# Saccharomyces cerevisiae TMA22 Translation machinery-associated protein 22

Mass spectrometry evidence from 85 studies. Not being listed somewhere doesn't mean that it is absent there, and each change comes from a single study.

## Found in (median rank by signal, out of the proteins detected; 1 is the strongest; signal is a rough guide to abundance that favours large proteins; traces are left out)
* cultured cells | no. 880 of 3200 (77 studies, middle half 690 to 1100)
* colonies | no. 1100 of 2500 (1 study)
* meiotic cells | no. 1200 of 2600 (1 study)

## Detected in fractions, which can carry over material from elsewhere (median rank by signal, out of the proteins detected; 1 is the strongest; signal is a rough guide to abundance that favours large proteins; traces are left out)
* cultured cells, 78,000 g pellet | no. 420 of 2800 (1 study)
* cultured cells, cytosol | no. 470 of 2600 (1 study)
* cultured cells, insoluble fraction | no. 780 of 3000 (2 studies, 700 to 860)
* cultured cells, crude membranes | no. 860 of 3500 (1 study)
* cultured cells, 24,000 g pellet | no. 950 of 3400 (1 study)

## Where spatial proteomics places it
* cytosol | yeast cells

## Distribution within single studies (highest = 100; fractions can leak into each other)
* fractions of cultured cells: whole 100, crude membranes 91, carbonate-washed membranes 33, ER membranes, Rtn1 immunoisolation 27
* fractions of cultured cells: 30 kDa filter retentate 100, 50 kDa filter retentate 66, 100 kDa filter retentate 28
* fractions of cultured cells: cytosol 100, 78,000 g pellet 89, 24,000 g pellet 38, 1,000 g pellet 35, down to 6,000 g pellet 25

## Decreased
* tunicamycin (4 h) vs untreated — wild-type Saccharomyces cerevisiae cells grown in SCD medium — 1.6x (n=4)
* tunicamycin (4 h) vs untreated, in rpn4 deletion cells — wild-type Saccharomyces cerevisiae cells grown in SCD medium — 1.6x (n=4)
* spe1 deletion vs wild type, both under 6 h nitrogen starvation — Saccharomyces cerevisiae BY4741 yeast cells — 1.9x (n=4)

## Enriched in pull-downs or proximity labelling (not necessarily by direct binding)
* FLAG-tagged Jlp2 pull-down vs HA-tagged Jlp2 control — anti-FLAG pull-downs from Saccharomyces cerevisiae cells — 11x (n=4)
* DestniID-Odc1 proximity labeling vs empty-vector control — streptavidin pull-downs of desthiobiotin-labeled proteins from Saccharomyces cerevisiae cells — 2.3x (n=3)

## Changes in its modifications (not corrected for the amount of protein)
* S62 phosphorylation (P47089): rapamycin for 1 h vs untreated, in npr1 deletion cells — Saccharomyces cerevisiae cells grown in synthetic dextrose complete medium — 4.4x higher (n=3)
* S63 phosphorylation (P47089): starvation vs exponential growth — Saccharomyces cerevisiae BY4741 cells — 2.1x higher (n=2)